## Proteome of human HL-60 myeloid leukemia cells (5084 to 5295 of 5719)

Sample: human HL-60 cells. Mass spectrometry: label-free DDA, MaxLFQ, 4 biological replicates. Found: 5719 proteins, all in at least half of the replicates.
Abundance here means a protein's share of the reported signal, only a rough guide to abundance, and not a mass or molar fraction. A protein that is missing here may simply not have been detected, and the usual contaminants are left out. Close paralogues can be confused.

| Rank | Symbol | Name | Amount (ppm) | Found in |
| --- | --- | --- | --- | --- |
| 5084 | LLPH | Protein LLP homolog | 5.6 | 3/4 |
| 5085 | IQCB1 | IQ calmodulin-binding motif-containing protein 1 | 5.6 | 3/4 |
| 5086 | ARNT | Aryl hydrocarbon receptor nuclear translocator | 5.6 | 3/4 |
| 5087 | CLN3 | Battenin | 5.6 | 3/4 |
| 5088 | SMIM15 | Small integral membrane protein 15 | 5.6 | 4/4 |
| 5089 | SPPL2B | Signal peptide peptidase-like 2B | 5.6 | 4/4 |
| 5090 | AGAP3 | Arf-GAP with GTPase, ANK repeat and PH domain-containing protein 3 | 5.6 | 3/4 |
| 5091 | RAB5IF | GEL complex subunit OPTI | 5.6 | 4/4 |
| 5092 | GSTA2/GSTA1/GSTA3/… | Glutathione S-transferase A2 | 5.6 | 3/4 |
| 5093 | FCHO1 | F-BAR domain only protein 1 | 5.6 | 3/4 |
| 5094 | C12orf57 | Protein C10 | 5.6 | 3/4 |
| 5095 | DCAF11 | DDB1- and CUL4-associated factor 11 | 5.6 | 4/4 |
| 5096 | KDM4B | Lysine-specific demethylase 4B | 5.6 | 4/4 |
| 5097 | ST14 | Suppressor of tumorigenicity 14 protein | 5.6 | 4/4 |
| 5098 | ARMH3 | Armadillo-like helical domain-containing protein 3 | 5.5 | 4/4 |
| 5099 | MTRES1 | Mitochondrial transcription rescue factor 1 | 5.5 | 3/4 |
| 5100 | DVL2 | Segment polarity protein dishevelled homolog DVL-2 | 5.5 | 4/4 |
| 5101 | MAD2L2 | Mitotic spindle assembly checkpoint protein MAD2B | 5.5 | 4/4 |
| 5102 | MYL6B | Myosin light chain 6B | 5.5 | 4/4 |
| 5103 | FBXL20 | F-box/LRR-repeat protein 20 | 5.5 | 4/4 |
| 5104 | TNFRSF8 | Tumor necrosis factor receptor superfamily member 8 | 5.5 | 3/4 |
| 5105 | NAXD | ATP-dependent (S)-NAD(P)H-hydrate dehydratase | 5.5 | 4/4 |
| 5106 | TAF5L | TAF5-like RNA polymerase II p300/CBP-associated factor-associated factor 65 kDa subunit 5L | 5.5 | 4/4 |
| 5107 | CENPH | Centromere protein H | 5.5 | 4/4 |
| 5108 | PIGO | GPI ethanolamine phosphate transferase 3, catalytic subunit | 5.4 | 4/4 |
| 5109 | NKIRAS2 | NF-kappa-B inhibitor-interacting Ras-like protein 2 | 5.4 | 4/4 |
| 5110 | COQ8B | Atypical kinase COQ8B, mitochondrial | 5.4 | 4/4 |
| 5111 | NME4 | Nucleoside diphosphate kinase, mitochondrial | 5.4 | 4/4 |
| 5112 | VRK2 | Serine/threonine-protein kinase VRK2 | 5.4 | 4/4 |
| 5113 | OVCA2 | Esterase OVCA2 | 5.4 | 3/4 |
| 5114 | SLC25A17 | Peroxisomal membrane protein PMP34 | 5.4 | 4/4 |
| 5115 | RAB33A | Ras-related protein Rab-33A | 5.4 | 3/4 |
| 5116 | CUEDC2 | CUE domain-containing protein 2 | 5.4 | 4/4 |
| 5117 | TMEM120B | Transmembrane protein 120B | 5.4 | 3/4 |
| 5118 | MED9 | Mediator of RNA polymerase II transcription subunit 9 | 5.4 | 4/4 |
| 5119 | VEZT | Vezatin | 5.4 | 4/4 |
| 5120 | RIOK2 | Serine/threonine-protein kinase RIO2 | 5.4 | 3/4 |
| 5121 | RNF31 | E3 ubiquitin-protein ligase RNF31 | 5.4 | 4/4 |
| 5122 | NFATC1 | Nuclear factor of activated T-cells, cytoplasmic 1 | 5.3 | 3/4 |
| 5123 | ZNF593 | Zinc finger protein 593 | 5.3 | 4/4 |
| 5124 | RAD54L2 | Helicase ARIP4 | 5.3 | 4/4 |
| 5125 | BORCS6 | BLOC-1-related complex subunit 6 | 5.3 | 4/4 |
| 5126 | PPP1R21 | Protein phosphatase 1 regulatory subunit 21 | 5.3 | 4/4 |
| 5127 | FAM118A | Protein FAM118A | 5.3 | 4/4 |
| 5128 | VPS39 | Vam6/Vps39-like protein | 5.3 | 4/4 |
| 5129 | CLEC5A | C-type lectin domain family 5 member A | 5.3 | 4/4 |
| 5130 | MYO1C | Unconventional myosin-Ic | 5.3 | 4/4 |
| 5131 | MCRIP2 | MAPK regulated corepressor interacting protein 2 | 5.3 | 3/4 |
| 5132 | TRAPPC10 | Trafficking protein particle complex subunit 10 | 5.3 | 4/4 |
| 5133 | RWDD1 | RWD domain-containing protein 1 | 5.3 | 4/4 |
| 5134 | RASA1 | Ras GTPase-activating protein 1 | 5.2 | 4/4 |
| 5135 | INTS15 | Integrator complex subunit 15 | 5.2 | 4/4 |
| 5136 | ZNF292 | Zinc finger protein 292 | 5.2 | 4/4 |
| 5137 | TSR2 | Pre-rRNA-processing protein TSR2 homolog | 5.2 | 3/4 |
| 5138 | PDCL | Phosducin-like protein | 5.2 | 4/4 |
| 5139 | CDCA7 | Cell division cycle-associated protein 7 | 5.2 | 3/4 |
| 5140 | ZNF131 | Zinc finger protein 131 | 5.2 | 4/4 |
| 5141 | B3GLCT | Beta-1,3-glucosyltransferase | 5.2 | 4/4 |
| 5142 | CEP128 | Centrosomal protein of 128 kDa | 5.2 | 2/4 |
| 5143 | PACSIN3 | Protein kinase C and casein kinase substrate in neurons protein 3 | 5.2 | 3/4 |
| 5144 | BIRC5 | Baculoviral IAP repeat-containing protein 5 | 5.2 | 4/4 |
| 5145 | SNRNP48 | U11/U12 small nuclear ribonucleoprotein 48 kDa protein | 5.2 | 4/4 |
| 5146 | DENND10/DENND10P1 | DENN domain-containing protein 10 | 5.2 | 3/4 |
| 5147 | FAM32A | Protein FAM32A | 5.2 | 3/4 |
| 5148 | EFCAB14 | EF-hand calcium-binding domain-containing protein 14 | 5.2 | 2/4 |
| 5149 | WWOX | WW domain-containing oxidoreductase | 5.2 | 3/4 |
| 5150 | POP4 | Ribonuclease P protein subunit p29 | 5.2 | 4/4 |
| 5151 | PCYOX1L | Prenylcysteine oxidase 1-like | 5.1 | 4/4 |
| 5152 | OSGEPL1 | tRNA N6-adenosine threonylcarbamoyltransferase, mitochondrial | 5.1 | 4/4 |
| 5153 | COL3A1 | Collagen alpha-1(III) chain | 5.1 | 4/4 |
| 5154 | FAM120B | Constitutive coactivator of peroxisome proliferator-activated receptor gamma | 5.1 | 4/4 |
| 5155 | MRGBP | MRG/MORF4L-binding protein | 5.1 | 4/4 |
| 5156 | TBC1D17 | TBC1 domain family member 17 | 5.1 | 4/4 |
| 5157 | LIG4 | DNA ligase 4 | 5.1 | 3/4 |
| 5158 | MAD2L1BP | MAD2L1-binding protein | 5.1 | 4/4 |
| 5159 | RERE | Arginine-glutamic acid dipeptide repeats protein | 5.1 | 4/4 |
| 5160 | MAPK9 | Mitogen-activated protein kinase 9 | 5.1 | 4/4 |
| 5161 | GTPBP8 | GTP-binding protein 8 | 5.1 | 4/4 |
| 5162 | PIAS4 | E3 SUMO-protein ligase PIAS4 | 5.1 | 4/4 |
| 5163 | NEU3 | Sialidase-3 | 5.1 | 4/4 |
| 5164 | LRRC8A | Volume-regulated anion channel subunit LRRC8A | 5 | 4/4 |
| 5165 | SUPT7L | STAGA complex 65 subunit gamma | 5 | 3/4 |
| 5166 | RGN | Regucalcin | 5 | 4/4 |
| 5167 | CEP97 | Centrosomal protein of 97 kDa | 5 | 4/4 |
| 5168 | SOAT1 | Sterol O-acyltransferase 1 | 5 | 2/4 |
| 5169 | GPR180 | Integral membrane protein GPR180 | 5 | 3/4 |
| 5170 | ZNHIT3 | Zinc finger HIT domain-containing protein 3 | 5 | 4/4 |
| 5171 | UQCC6 | Ubiquinol-cytochrome c reductase complex assembly factor 6 | 5 | 3/4 |
| 5172 | CIZ1 | Cip1-interacting zinc finger protein | 5 | 3/4 |
| 5173 | HMOX1 | Heme oxygenase 1 | 5 | 4/4 |
| 5174 | TRPV2 | Transient receptor potential cation channel subfamily V member 2 | 5 | 3/4 |
| 5175 | ACTR6 | Actin-related protein 6 | 5 | 3/4 |
| 5176 | NAA38 | N-alpha-acetyltransferase 38, NatC auxiliary subunit | 5 | 4/4 |
| 5177 | DNMT3A | DNA (cytosine-5)-methyltransferase 3A | 5 | 3/4 |
| 5178 | KCTD15 | BTB/POZ domain-containing protein KCTD15 | 5 | 3/4 |
| 5179 | RAB33B | Ras-related protein Rab-33B | 5 | 4/4 |
| 5180 | EMC9 | ER membrane protein complex subunit 9 | 4.9 | 4/4 |
| 5181 | STX6 | Syntaxin-6 | 4.9 | 4/4 |
| 5182 | IGF2 | Insulin-like growth factor 2 | 4.9 | 4/4 |
| 5183 | CASC3 | Protein CASC3 | 4.9 | 3/4 |
| 5184 | EEPD1 | Endonuclease/exonuclease/phosphatase family domain-containing protein 1 | 4.9 | 2/4 |
| 5185 | LAMC1 | Laminin subunit gamma-1 | 4.9 | 4/4 |
| 5186 | MCRS1 | Microspherule protein 1 | 4.9 | 3/4 |
| 5187 | GDAP2 | Ganglioside-induced differentiation-associated protein 2 | 4.9 | 4/4 |
| 5188 | SPIN1 | Spindlin-1 | 4.9 | 2/4 |
| 5189 | MFSD12 | Major facilitator superfamily domain-containing protein 12 | 4.9 | 4/4 |
| 5190 | ZBTB33 | Transcriptional regulator Kaiso | 4.9 | 4/4 |
| 5191 | SLC29A2 | Equilibrative nucleoside transporter 2 | 4.9 | 4/4 |
| 5192 | SLC12A2 | Solute carrier family 12 member 2 | 4.9 | 3/4 |
| 5193 | PPP1R11 | E3 ubiquitin-protein ligase PPP1R11 | 4.9 | 4/4 |
| 5194 | GDPGP1 | GDP-D-glucose phosphorylase 1 | 4.9 | 2/4 |
| 5195 | MTMR1 | Phosphatidylinositol-3-phosphate phosphatase MTMR1 | 4.9 | 4/4 |
| 5196 | MRFAP1 | MORF4 family-associated protein 1 | 4.9 | 3/4 |
| 5197 | RBM38/RBM24 | RNA-binding protein 38 | 4.8 | 3/4 |
| 5198 | TACC1 | Transforming acidic coiled-coil-containing protein 1 | 4.8 | 2/4 |
| 5199 | SIKE1 | Suppressor of IKBKE 1 | 4.8 | 3/4 |
| 5200 | BORCS5 | BLOC-1-related complex subunit 5 | 4.8 | 4/4 |
| 5201 | NMNAT1 | Nicotinamide/nicotinic acid mononucleotide adenylyltransferase 1 | 4.8 | 4/4 |
| 5202 | RAD51C | DNA repair protein RAD51 homolog 3 | 4.8 | 3/4 |
| 5203 | GOLGA8R | Golgin subfamily A member 8R | 4.8 | 3/4 |
| 5204 | SLC17A5 | Sialin | 4.8 | 4/4 |
| 5205 | EPM2AIP1 | EPM2A-interacting protein 1 | 4.8 | 3/4 |
| 5206 | MRPL52 | Large ribosomal subunit protein mL52 | 4.8 | 4/4 |
| 5207 | RPP21 | Ribonuclease P protein subunit p21 | 4.8 | 3/4 |
| 5208 | NEDD4 | E3 ubiquitin-protein ligase NEDD4 | 4.8 | 3/4 |
| 5209 | SLC12A6 | Solute carrier family 12 member 6 | 4.8 | 4/4 |
| 5210 | STX10 | Syntaxin-10 | 4.8 | 3/4 |
| 5211 | POM121C | Nuclear envelope pore membrane protein POM 121C | 4.8 | 3/4 |
| 5212 | OSBPL3 | Oxysterol-binding protein-related protein 3 | 4.8 | 4/4 |
| 5213 | GRPEL2 | GrpE protein homolog 2, mitochondrial | 4.8 | 4/4 |
| 5214 | UBE2H | Ubiquitin-conjugating enzyme E2 H | 4.8 | 4/4 |
| 5215 | HPS3 | BLOC-2 complex member HPS3 | 4.8 | 4/4 |
| 5216 | KDM1B | Lysine-specific histone demethylase 2 | 4.7 | 4/4 |
| 5217 | TMEM230 | Transmembrane protein 230 | 4.7 | 3/4 |
| 5218 | TCAF1 | TRPM8 channel-associated factor 1 | 4.7 | 2/4 |
| 5219 | MED10 | Mediator of RNA polymerase II transcription subunit 10 | 4.7 | 4/4 |
| 5220 | AAK1 | AP2-associated protein kinase 1 | 4.7 | 4/4 |
| 5221 | PTGS1 | Prostaglandin G/H synthase 1 | 4.7 | 4/4 |
| 5222 | CACTIN | Splicing factor Cactin | 4.7 | 3/4 |
| 5223 | AP1S2 | AP-1 complex subunit sigma-2 | 4.7 | 4/4 |
| 5224 | SLC11A2 | Natural resistance-associated macrophage protein 2 | 4.7 | 4/4 |
| 5225 | SLC35E1 | Solute carrier family 35 member E1 | 4.7 | 4/4 |
| 5226 | IPO13 | Importin-13 | 4.7 | 3/4 |
| 5227 | CBFA2T3 | Protein CBFA2T3 | 4.7 | 4/4 |
| 5228 | RBIS | Ribosomal biogenesis factor | 4.7 | 2/4 |
| 5229 | RNPC3 | RNA-binding region-containing protein 3 | 4.7 | 4/4 |
| 5230 | SIRT2 | NAD-dependent protein deacetylase sirtuin-2 | 4.7 | 3/4 |
| 5231 | PKN2 | Serine/threonine-protein kinase N2 | 4.7 | 4/4 |
| 5232 | ZNF121 | Zinc finger protein 121 | 4.6 | 4/4 |
| 5233 | CTDSP1 | Carboxy-terminal domain RNA polymerase II polypeptide A small phosphatase 1 | 4.6 | 4/4 |
| 5234 | DMAC2 | Distal membrane-arm assembly complex protein 2 | 4.6 | 3/4 |
| 5235 | ARHGAP26 | Rho GTPase-activating protein 26 | 4.6 | 3/4 |
| 5236 | RANBP10 | Ran-binding protein 10 | 4.6 | 3/4 |
| 5237 | NARF | Nuclear prelamin A recognition factor | 4.6 | 4/4 |
| 5238 | USP20 | Ubiquitin carboxyl-terminal hydrolase 20 | 4.6 | 4/4 |
| 5239 | ESS2 | Splicing factor ESS-2 homolog | 4.6 | 3/4 |
| 5240 | MTERF3 | Transcription termination factor 3, mitochondrial | 4.6 | 4/4 |
| 5241 | ISCA1 | Iron-sulfur cluster assembly 1 homolog, mitochondrial | 4.6 | 4/4 |
| 5242 | MXRA7 | Matrix-remodeling-associated protein 7 | 4.6 | 4/4 |
| 5243 | NLRP2 | NACHT, LRR and PYD domains-containing protein 2 | 4.6 | 4/4 |
| 5244 | TOP3B | DNA topoisomerase 3-beta-1 | 4.6 | 3/4 |
| 5245 | RRN3 | RNA polymerase I-specific transcription initiation factor RRN3 | 4.6 | 4/4 |
| 5246 | ENOSF1 | Mitochondrial enolase superfamily member 1 | 4.6 | 3/4 |
| 5247 | SIRT3 | NAD-dependent protein deacetylase sirtuin-3, mitochondrial | 4.6 | 4/4 |
| 5248 | CINP | Cyclin-dependent kinase 2-interacting protein | 4.6 | 3/4 |
| 5249 | CMC2 | COX assembly mitochondrial protein 2 homolog | 4.5 | 4/4 |
| 5250 | MAN2B2 | Epididymis-specific alpha-mannosidase | 4.5 | 4/4 |
| 5251 | ITM2A | Integral membrane protein 2A | 4.5 | 4/4 |
| 5252 | GCHFR | GTP cyclohydrolase 1 feedback regulatory protein | 4.5 | 4/4 |
| 5253 | AGTPBP1 | Cytosolic carboxypeptidase 1 | 4.5 | 4/4 |
| 5254 | KANSL3 | KAT8 regulatory NSL complex subunit 3 | 4.5 | 4/4 |
| 5255 | FBXL12 | F-box/LRR-repeat protein 12 | 4.5 | 4/4 |
| 5256 | NPRL3 | GATOR1 complex protein NPRL3 | 4.5 | 4/4 |
| 5257 | DHRS13 | Dehydrogenase/reductase SDR family member 13 | 4.5 | 4/4 |
| 5258 | NSMCE4A | Non-structural maintenance of chromosomes element 4 homolog A | 4.5 | 4/4 |
| 5259 | TYK2 | Non-receptor tyrosine-protein kinase TYK2 | 4.5 | 4/4 |
| 5260 | KAT5 | Histone acetyltransferase KAT5 | 4.5 | 4/4 |
| 5261 | TLR9 | Toll-like receptor 9 | 4.5 | 3/4 |
| 5262 | POP7 | Ribonuclease P protein subunit p20 | 4.5 | 4/4 |
| 5263 | C15orf39 | Uncharacterized protein C15orf39 | 4.5 | 4/4 |
| 5264 | KIDINS220 | Kinase D-interacting substrate of 220 kDa | 4.4 | 4/4 |
| 5265 | RWDD4 | RWD domain-containing protein 4 | 4.4 | 2/4 |
| 5266 | BRD9 | Bromodomain-containing protein 9 | 4.4 | 4/4 |
| 5267 | DGKG | Diacylglycerol kinase gamma | 4.4 | 4/4 |
| 5268 | CLCN3 | H(+)/Cl(-) exchange transporter 3 | 4.4 | 3/4 |
| 5269 | EIF2AK4 | eIF-2-alpha kinase GCN2 | 4.4 | 4/4 |
| 5270 | ATG101 | Autophagy-related protein 101 | 4.4 | 4/4 |
| 5271 | C19orf47 | Uncharacterized protein C19orf47 | 4.4 | 4/4 |
| 5272 | YIPF3 | Protein YIPF3 | 4.4 | 3/4 |
| 5273 | ZNF195 | Zinc finger protein 195 | 4.4 | 3/4 |
| 5274 | RNF13 | E3 ubiquitin-protein ligase RNF13 | 4.4 | 3/4 |
| 5275 | TNFAIP3 | Tumor necrosis factor alpha-induced protein 3 | 4.4 | 4/4 |
| 5276 | ADAP1 | Arf-GAP with dual PH domain-containing protein 1 | 4.4 | 4/4 |
| 5277 | SURF2 | Surfeit locus protein 2 | 4.4 | 4/4 |
| 5278 | BCL7A | B-cell CLL/lymphoma 7 protein family member A | 4.4 | 2/4 |
| 5279 | ARHGEF40 | Rho guanine nucleotide exchange factor 40 | 4.4 | 3/4 |
| 5280 | DENND4C | DENN domain-containing protein 4C | 4.4 | 4/4 |
| 5281 | CHML | Rab proteins geranylgeranyltransferase component A 2 | 4.4 | 4/4 |
| 5282 | CCNY | Cyclin-Y | 4.4 | 4/4 |
| 5283 | CPTP | Ceramide-1-phosphate transfer protein | 4.4 | 3/4 |
| 5284 | PSMG3 | Proteasome assembly chaperone 3 | 4.4 | 4/4 |
| 5285 | FBXO4 | F-box only protein 4 | 4.4 | 4/4 |
| 5286 | B4GALT1 | Beta-1,4-galactosyltransferase 1 | 4.3 | 3/4 |
| 5287 | GPATCH8 | G patch domain-containing protein 8 | 4.3 | 2/4 |
| 5288 | CCDC61 | Centrosomal protein CCDC61 | 4.3 | 4/4 |
| 5289 | GPCPD1 | Glycerophosphocholine phosphodiesterase GPCPD1 | 4.3 | 4/4 |
| 5290 | PECAM1 | Platelet endothelial cell adhesion molecule | 4.3 | 2/4 |
| 5291 | PITPNM1 | Membrane-associated phosphatidylinositol transfer protein 1 | 4.3 | 4/4 |
| 5292 | PEX6 | Peroxisomal ATPase PEX6 | 4.3 | 3/4 |
| 5293 | RNF170 | E3 ubiquitin-protein ligase RNF170 | 4.3 | 3/4 |
| 5294 | BCL2L1 | Bcl-2-like protein 1 | 4.3 | 3/4 |
| 5295 | TAF1C | TATA box-binding protein-associated factor RNA polymerase I subunit C | 4.3 | 4/4 |